Homo sapiens Exonuclease V (EXO5)

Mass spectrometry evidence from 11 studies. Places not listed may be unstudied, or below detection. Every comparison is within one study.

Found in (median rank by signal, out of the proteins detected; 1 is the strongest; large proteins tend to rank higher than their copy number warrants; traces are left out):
* THP-1 cells	#3500 of 6500 (2 studies, 2700 to 4300)
* THP-1 macrophages	#3500 of 6300 (2 studies, 3200 to 3800)

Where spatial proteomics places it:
* cytosol	NCI-H2009 cells

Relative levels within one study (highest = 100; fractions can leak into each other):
* HCC38 cells 100, T47D cells 58, BT-20 cells 47, MDA-MB-157 cells 43, down to HCC1419 cells 26
* Jurkat cells 100, DND-41 cells 91, COG-LL-394h cells 89, RPMI-8402 cells 83, down to MOLT-16 cells 30

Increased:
* cultured human cells (FamC set) | Torin plus CK2 inhibitor vs Torin alone | 1.4x (n=4)
* H9 human embryonic stem cells differentiating into induced neurons by NGN2 induction | day 1 vs day 0 of neuronal differentiation | 1.4x (n=2)

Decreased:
* human HEK cells with inducible His-tagged SPG7 | doxycycline-induced SPG7 E409Q vs uninduced (DMSO) | 1.6x (n=5)
* PMA-differentiated human THP-1 macrophages | MVA infection (4 h) vs mock-infected (4 h) | 3.1x (n=2)
* PMA-differentiated human THP-1 macrophages | MVA infection (12 h) vs mock-infected (12 h) | 9.3x (n=2)
* PMA-differentiated human THP-1 macrophages | MVA infection with cytosine arabinoside (12 h) vs mock-infected (12 h) | 6.7x (n=2)
* PMA-differentiated human THP-1 macrophages | heat-inactivated MVA (12 h) vs mock-infected (12 h) | 2x (n=2)

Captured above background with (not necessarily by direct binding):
* streptavidin pull-downs of biotinylated proteins from human A375 melanoma cells expressing miniTurbo-tagged SOX10 vs streptavidin pull-downs of biotinylated proteins from human A375 melanoma cells expressing nuclear-localized miniTurbo | N-terminal miniTurbo-SOX10 pull-down vs NLS-miniTurbo control | quantified only in mT-SOX10 (n=3)